Title: Rdh13 (Retinol dehydrogenase 13) in Mus musculus

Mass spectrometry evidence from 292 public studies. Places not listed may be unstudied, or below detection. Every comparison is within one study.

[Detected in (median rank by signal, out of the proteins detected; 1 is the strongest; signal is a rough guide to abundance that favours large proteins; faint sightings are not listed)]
gastric epithelial cells — no. 730 of 4400 (1 study)
heart left ventricle — no. 1000 of 4600 (2 studies, 680 to 1400)
type II pneumocytes — no. 620 of 1600 (1 study)
N9 microglia — no. 1300 of 6300 (1 study)
cardiomyocytes — no. 1100 of 3900 (2 studies, 1100 to 1200)
kidney tubules — no. 1500 of 6100 (2 studies, 1400 to 1700)
left ventricle — no. 1400 of 4800 (5 studies, 1300 to 1700)
right ventricle — no. 1500 of 4900 (3 studies, 1400 to 1800)
hepatoma cells — no. 2000 of 8600 (1 study)
colon epithelium (Mus musculus with Citrobacter rodentium) — no. 1700 of 6300 (1 study)
primary neurons — no. 2300 of 9200 (1 study)
left atrium — no. 1800 of 5300 (2 studies, 1700 to 2000)
IMG microglial cells — no. 2300 of 7700 (2 studies, 2000 to 2500)
diaphragm — no. 2100 of 6100 (1 study)
right atrium — no. 2000 of 5500 (2 studies, 1800 to 2100)
hepatocytes — no. 2200 of 6600 (3 studies, 1300 to 3800)
brain endothelial cells — no. 2300 of 7200 (1 study)
cancer-associated fibroblasts — no. 2000 of 5500 (1 study)
heart — no. 1800 of 4300 (22 studies, middle half 1300 to 2500)
Th17 cells — no. 2200 of 6000 (1 study)
brown adipose tissue — no. 1900 of 4700 (7 studies, 630 to 2700)
stomach — no. 2500 of 7700 (3 studies, 1800 to 4200)
colon epithelial cells — no. 2200 of 5800 (4 studies, 1400 to 3600)
immortalized bone marrow-derived macrophages — no. 2400 of 6300 (1 study)
kidney — no. 2300 of 5500 (20 studies, middle half 1800 to 2700)
embryonic cerebral cortex — no. 2400 of 6200 (2 studies, 2000 to 2900)
Y1 cells — no. 1800 of 3400 (1 study)
bone marrow-derived macrophages — no. 2500 of 6300 (5 studies, 1800 to 3500)
osteoclasts — no. 1900 of 3500 (1 study)
kidney medullary cells — no. 2100 of 4200 (1 study)
ML-1 cells — no. 2700 of 7100 (1 study)
large intestine — no. 2800 of 7300 (1 study)
distal colon — no. 2600 of 6000 (1 study)
adipose tissue — no. 2700 of 6500 (1 study)
podocytes — no. 2900 of 7400 (1 study)
immortalized macrophages — no. 2400 of 4900 (1 study)
proximal colon — no. 2600 of 5900 (1 study)
skeletal muscle — no. 2100 of 3700 (4 studies, 1900 to 4800)
B16 cells — no. 2600 of 5600 (1 study)
primary myoblasts — no. 2400 of 5000 (2 studies, 2300 to 2600)
intestinal epithelial cells — no. 3000 of 7300 (1 study)
prefrontal cortex — no. 2800 of 6300 (2 studies, 1600 to 4000)
heart infarct border zone — no. 1900 of 2900 (1 study)
mIMCD3 cells — no. 2800 of 5400 (1 study)
cortex — no. 3100 of 6700 (1 study)
small intestine epithelium — no. 2600 of 4900 (1 study)
NSC-34 cells — no. 3100 of 6300 (1 study)
retina — no. 3200 of 6700 (4 studies, 700 to 4900)
colon (Mus musculus with Citrobacter rodentium) — no. 2700 of 4700 (1 study)
RAW264.7 cells — no. 2600 of 4500 (2 studies, 1400 to 3900)
liver — no. 3000 of 5800 (44 studies, middle half 2500 to 3500)
C2C12 myotubes — no. 2900 of 5300 (2 studies, 2200 to 3500)
small cell lung cancer cells — no. 3000 of 5700 (1 study)
cortical astrocytes — no. 3200 of 6500 (1 study)
visceral adipose tissue — no. 3800 of 8700 (1 study)
LM3 cells — no. 3100 of 5800 (1 study)
alveolar type 2 cells — no. 2500 of 3700 (1 study)
BV-2 cells — no. 3200 of 6200 (3 studies, 3000 to 4100)
KP-1 cells — no. 2500 of 3600 (1 study)
soleus muscle — no. 2900 of 5000 (3 studies, 2700 to 2900)
subcutaneous adipose tissue — no. 3800 of 8700 (1 study)
spermatogonia — no. 3200 of 5900 (2 studies, 2100 to 4200)
ovary — no. 3700 of 7900 (1 study)
gonadal white adipocytes — no. 3600 of 7600 (1 study)
reprogrammed hepatocytes — no. 2600 of 3800 (1 study)
glomerulus — no. 2700 of 4200 (3 studies, 1200 to 3100)
epididymal white adipose tissue — no. 2900 of 4600 (2 studies)
embryonic stem cells — no. 3600 of 7200 (5 studies, 1600 to 5500)
small intestine — no. 3300 of 6000 (2 studies, 3100 to 3500)
intestinal organoids — no. 3100 of 5300 (2 studies, 2700 to 3600)
pancreatic cancer cells — no. 3600 of 7100 (1 study)
MH22a cells — no. 3400 of 6300 (1 study)
circle of Willis — no. 2700 of 4000 (1 study)
J774A.1 cells — no. 3300 of 5900 (1 study)
B16-F10 cells — no. 3700 of 7400 (1 study)
lung tumor — no. 3200 of 5500 (1 study)
Pfa1 cells — no. 2800 of 4100 (1 study)
embryo head — no. 3800 of 7400 (1 study)
cerebellum — no. 3700 of 6700 (4 studies, 3200 to 4400)
pancreas — no. 3900 of 7400 (2 studies)
microglia — no. 3500 of 6000 (3 studies, 3400 to 4200)
thalamus — no. 4300 of 8800 (1 study)
liver-recruited macrophages — no. 3100 of 4600 (1 study)
marginal zone B cells — no. 3200 of 4900 (1 study)
splenic marginal zone B cells — no. 3200 of 4900 (1 study)
kidney glomerulus — no. 4300 of 8800 (1 study)
ileum — no. 3600 of 6100 (1 study)
B cells — no. 3900 of 7000 (2 studies, 3300 to 4500)
LLC cells — no. 3500 of 5500 (1 study)
cortical neurons — no. 3800 of 6500 (4 studies, 3200 to 4100)
cultured microglia — no. 4000 of 7000 (1 study)
splenic red pulp macrophages — no. 3900 of 6400 (1 study)
intestine — no. 3800 of 6200 (2 studies, 2600 to 5000)
forebrain — no. 4200 of 7600 (1 study)
embryonic fibroblasts — no. 4000 of 6800 (12 studies, middle half 3600 to 4300)
mini-oocytes — no. 3800 of 6000 (1 study)
thoracic aorta — no. 4300 of 7900 (1 study)
Neuro-2a cells — no. 4200 of 7200 (2 studies, 3800 to 4600)
brain — no. 4300 of 7500 (11 studies, middle half 3800 to 4500)
BMA3.1A7 cells — no. 3800 of 5500 (1 study)
colon — no. 4800 of 8800 (3 studies, 4100 to 5500)
muscle stem cells — no. 4200 of 6900 (1 study)
gonadal adipose tissue — no. 4100 of 6400 (1 study)
peritoneal macrophages — no. 4200 of 6800 (1 study)
blood progenitor cells — no. 4700 of 8300 (1 study)
hematopoietic progenitor cells — no. 4300 of 6600 (1 study)
activated B cells — no. 4600 of 7800 (2 studies, 4500 to 4800)
anterior presomitic mesoderm — no. 4600 of 7500 (1 study)
tenocytes — no. 4200 of 6200 (1 study)
CD8+ T cells — no. 4400 of 6900 (5 studies, 2600 to 4700)
posterior presomitic mesoderm — no. 4500 of 7400 (1 study)
spermatocytes — no. 4500 of 7000 (1 study)
dorsal root ganglion — no. 4700 of 7600 (2 studies, 3400 to 5900)
hippocampal neurons — no. 4600 of 7300 (2 studies, 4000 to 5200)
Hepa 1-6 cells — no. 4800 of 7800 (1 study)
somites — no. 4700 of 7500 (1 study)
Th2 cells — no. 4600 of 7200 (2 studies, 4500 to 4700)
subcutaneous white adipose tissue — no. 4200 of 6100 (1 study)
CD4+ T cells — no. 4600 of 7200 (2 studies, 4200 to 5100)
glomeruli — no. 5500 of 9700 (1 study)
pluripotent stem cells — no. 4600 of 7000 (1 study)
hippocampus — no. 4700 of 7000 (6 studies, 3200 to 5300)
fibroblasts — no. 5000 of 7900 (1 study)
spleen — no. 4500 of 6600 (1 study)
cerebral cortex — no. 4800 of 7000 (5 studies, 3100 to 5000)
spinal cord macrophages — no. 5300 of 8400 (1 study)
striatum — no. 5100 of 7800 (3 studies, 3400 to 5200)
MIN6 cells — no. 5300 of 8300 (1 study)
C2C12 cells — no. 5000 of 7200 (1 study)
lung — no. 5500 of 7900 (5 studies, 4400 to 5900)
testis — no. 5800 of 8600 (3 studies, 5100 to 7200)

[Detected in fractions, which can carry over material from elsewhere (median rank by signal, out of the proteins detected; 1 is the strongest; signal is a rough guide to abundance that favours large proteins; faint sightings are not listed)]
heart, mitochondria — no. 340 of 2200 (2 studies, 310 to 370)
brown adipose tissue, mitochondria — no. 700 of 2900 (2 studies, 370 to 1000)
heart, membranes — no. 910 of 3800 (2 studies, 720 to 1100)
mesothelial cells, membranes — no. 1100 of 3700 (1 study)
heart left ventricle, soluble fraction — no. 1500 of 5500 (1 study)
hippocampus, synaptosomes — no. 1900 of 8100 (1 study)
cerebral cortex, synaptosomes — no. 2100 of 8100 (1 study)
bone marrow, membranes — no. 2400 of 8900 (1 study)

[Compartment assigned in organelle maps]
mitochondrion — cortical neurons, liver, E14TG2a cells

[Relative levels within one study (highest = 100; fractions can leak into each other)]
brown adipose tissue mitochondria 100, kidney mitochondria 56, heart mitochondria 48, liver mitochondria 38
left ventricle 100, right ventricle 94, left atrium 53, right atrium 47
BV-2 cells 100, cultured microglia 44, microglia 9
stomach 100, heart 79, kidney 58, large intestine 57, down to spleen 24
fractions of 4T1 cells: blebbisomes 100, motile vesicles 27, 2800 g pellet 22, large extracellular vesicles 11, down to small extracellular vesicles 5

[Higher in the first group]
TLR9 ligand added vs none, in wild-type B cells stimulated with anti-IgM and anti-CD40 — splenic CD23+ B cells from mice, purified and stimulated in vitro — 1.3x (n=4)
Compound 27 Elovl1 inhibitor (7 days) vs vehicle — membrane fraction of bone marrow cells from INR leukemic mice co-cultured with bone marrow endothelial cells — 1.7x (n=3)
CD3/CD28 activation for 48 h vs non-stimulated, empty vector — primary CD4+ T cells from mice transduced with an empty vector — 1.7x (n=4)
CYLD-deficient vs wild-type, day 3 of reprogramming — mouse embryonic fibroblasts and early iPSC colonies during reprogramming with Yamanaka factors — 1.7x (n=3)
CYLD-deficient vs wild-type, day 4 of reprogramming — mouse embryonic fibroblasts and early iPSC colonies during reprogramming with Yamanaka factors — 1.6x (n=3)
COX10 knockout vs wild type — gastrocnemius muscle of adult male mice — 2.3x (n=3)
Tfam knockout vs control — Percoll-purified mitochondria from hearts of mice — 1.6x (n=2)
LPS (12 h) vs untreated — immortalised bone marrow-derived macrophages (iBMDM) from mice, control sgRNA — quantified only in WT LPS 12 h (n=4)
4 weeks vs 1 week of age — kidney of C57BL/6J mice — 2.2x (n=10)
hepatocyte Tsc1 knockout with RagA GTP vs wild type — livers of adult female mice after 24 h fasting — 1.3x (n=4)
liver-specific Lonp1 knockout vs wild type — liver of mice — 2.3x (n=3)
osmotic stress (sucrose 450 mosm/L, 24 h) vs control medium, both mock transfected — mouse embryonic fibroblast (MEF) cells — 4.5x (n=5)
osmotic stress (sucrose 450 mosm/L, 24 h) vs control medium, both Bpgm knockdown — mouse embryonic fibroblast (MEF) cells — 3.5x (n=5)
4F mini-oocytes (day 21) vs in vivo fully grown oocytes — oocyte-like cells (mini-oocytes) induced in culture from mouse embryonic stem cells vs fully grown oocytes collected from ovaries of mice — 2.8x (n=3)
8F mini-oocytes (day 21) vs in vivo fully grown oocytes — oocyte-like cells (mini-oocytes) induced in culture from mouse embryonic stem cells vs fully grown oocytes collected from ovaries of mice — 3x (n=3)
cold (5 °C) vs thermoneutral (30 °C), 3 weeks — subcutaneous white adipose tissue of male C57BL/6J mice — 3.4x (n=5)
Mov10l1 conditional knockout vs littermate control — testes of adult mice — 3.1x (n=5)

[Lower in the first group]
LPS + IL-4 stimulation vs naive — primary B cells from mouse lymph nodes, activated in culture — 2.4x (n=3)
activated vs naive — primary B cells from mouse lymph nodes — 1.6x (n=3)
anti-CD40 + IL-4 (40 h) vs naive — B cells purified from lymph nodes of adult C57BL/6 mice — 1.9x (n=3)
anti-IgM + anti-CD40 (40 h) vs naive — B cells purified from lymph nodes of adult C57BL/6 mice — 2x (n=3)
anti-IgM + anti-CD40 + IL-4 (40 h) vs naive — B cells purified from lymph nodes of adult C57BL/6 mice — 1.7x (n=3)
germline Ucp1 knockout vs wild type — brown adipose tissue of adult mice — 1.5x (n=8)
sorafenib vs DMSO — C2C12 mouse myotubes — 1.9x (n=3)
wild-type C. rodentium-attached cells (6 dpi) vs uninfected — EpCAM+ colonic epithelial cells sorted from distal colon of C57BL/6 mice — 1.7x (n=3)
CRM12 C. rodentium-attached cells (6 dpi) vs uninfected — EpCAM+ colonic epithelial cells sorted from distal colon of C57BL/6 mice — 1.5x (n=3)
Usp30 knockout vs wild type, IL-2 maintained — in vitro activated cytotoxic T lymphocytes from mouse, maintained in IL-2 — 13x (n=4)
Usp30 knockout vs wild type, both restimulated with anti-CD3 for 4.5 h — in vitro activated cytotoxic T lymphocytes from mouse, maintained in IL-2 — 6.9x (n=4)
Usp30 knockout vs wild type, both restimulated with anti-CD3 for 4.5 h plus cycloheximide — in vitro activated cytotoxic T lymphocytes from mouse, maintained in IL-2 — 13x (n=4)
48 h of epiblast-like cell induction vs untreated — mouse embryonic stem cells (E14TG2a) differentiated towards epiblast-like cells — 1.8x (n=4)
72 h of epiblast-like cell induction vs untreated — mouse embryonic stem cells (E14TG2a) differentiated towards epiblast-like cells — 2x (n=4)
Pam3CSK4 priming then transfected Kdo2-lipid A vs untreated — immortalized bone-marrow-derived macrophages from mice — quantified only in Untreated (n=3)
high-fat diet vs low-fat diet — liver of mice — 1.6x (n=5)
32 °C vs 37 °C, both in 350 mOsm/l medium — quiescent primary lung fibroblasts from mice, grown to confluence in culture — 1.4x (n=2)
Neisseria OMVs (50 µg/mL, 24 h) vs PBS — mouse macrophages in culture — 1.8x (n=3)
IgE and IL-4 vs untreated — cultured primary mouse mast cells — 1.5x (n=4)
IL-4 and IL-33 vs untreated — cultured primary mouse mast cells — 1.5x (n=4)
IgE, IL-4 and IL-33 vs untreated — cultured primary mouse mast cells — 2x (n=4)
APP NL-G-F knock-in vs wild type, 12 months old — CD11b-positive microglia isolated from cerebrum of mice — 1.6x (n=3)
postnatal day 5 vs day 2 — oocytes isolated from mouse ovaries — 2.5x (n=6)
Oat knockout vs heterozygous — retina of Oat mutant mouse line — 1.7x (n=4)
Pkp2 conditional knockout vs control — right ventricle of mice — 1.4x (n=5)
early pachytene vs zygotene spermatocytes — sorted male germ cells from mouse testis — 1.6x (n=3)

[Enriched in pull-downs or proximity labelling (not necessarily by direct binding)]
HA-FLAG-CCNF pull-down vs HA-FLAG-TBC1D7 pull-down — anti-HA pull-downs from mouse N2a cells stably expressing HA-FLAG-tagged proteins — quantified only in CCNF bait (n=3)

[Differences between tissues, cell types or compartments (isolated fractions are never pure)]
MoVes vs small EVs — extracellular vesicles from mouse 4T1 breast cancer cells — 5.6x higher (n=3)
MoVes vs large EVs — extracellular vesicles from mouse 4T1 breast cancer cells — 2.2x higher (n=3)
heart vs brown adipose tissue — Mus musculus mitochondria — 2x lower (n=5)
kidney vs liver — Mus musculus mitochondria — 1.6x higher (n=5)
kidney vs brain — Mus musculus — 1.5x higher (n=2)
kidney vs liver, ZT7 — Mus musculus nuclear extract — 3.2x higher (n=3)
kidney vs liver, ZT10 — Mus musculus nuclear extract — 1.7x higher (n=3)
left atrium vs left ventricle — heart tissue of mice — 1.9x lower (n=3)
lung vs kidney — Mus musculus — quantified only in kidney (n=3)
lung vs liver, ZT10 — Mus musculus nuclear extract — 2.9x lower (n=3)
right atrium vs right ventricle — heart tissue of mice — 2x lower (n=3)